## 6-Oxopiperidine-2-carboxylic acid

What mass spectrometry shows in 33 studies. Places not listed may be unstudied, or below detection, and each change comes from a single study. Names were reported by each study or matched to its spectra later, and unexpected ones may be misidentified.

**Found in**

blood plasma (Homo sapiens) — 11 studies
blood serum (Homo sapiens) — 4 studies
feces (Homo sapiens) — 3 studies
blood serum (Mus musculus) — 3 studies
blood plasma (Mus musculus) — 3 studies
urine (Homo sapiens) — 2 studies
edible part (Allium sativum) — 1 study
edible part (Beta vulgaris) — 1 study
skeletal muscle (Bos taurus) — 1 study
MDCK cells (Canis lupus familiaris) — 1 study
edible part (Cicer arietinum) — 1 study
edible part (Glycine max) — 1 study
blood serum (Homo sapiens with Plasmodium falciparum) — 1 study
liver (Homo sapiens) — 1 study
cerebrospinal fluid (Homo sapiens) — 1 study
feces (Mus musculus) — 1 study
blood plasma (Mus musculus with Plasmodium chabaudi) — 1 study
cecum (Mus musculus with Escherichia coli) — 1 study
cecum (Mus musculus) — 1 study
colon contents (Mus musculus) — 1 study
heart (Mus musculus) — 1 study
liver (Mus musculus) — 1 study
cecal contents (Mus musculus) — 1 study
colon mucosa (Mus musculus) — 1 study
edible part (Musa acuminata) — 1 study
edible part (Ocimum basilicum) — 1 study
edible part (Phaseolus vulgaris) — 1 study
blood plasma (Rattus norvegicus) — 1 study
edible part (Solanum tuberosum) — 1 study
edible part (Spinacia oleracea) — 1 study
edible part (Zea mays) — 1 study
feces (microbial community with Homo sapiens) — 1 study

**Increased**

high-dose glucagon infusion 4 h vs before infusion [blood plasma of healthy adults with overweight or obesity]: 1.8-fold (n=10)
melioidosis vs culture-negative suspected infection [blood plasma of adult patients hospitalized with suspected infection and control participants]: 1.6-fold (n=22)
Plasmodium falciparum malaria vs before infection [serum of children]: 1.6-fold (n=99)

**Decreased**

db/db diabetic vs db/m control, both at daytime (ZT5) [EDTA blood plasma of 10-month-old male db/db mice vs EDTA blood plasma of 10-month-old male db/m mice]: 2.6-fold (n=4)
amoxicillin vs vehicle [luminal contents of the distal small intestine of C57BL/6 mice]: 1.6-fold (n=6)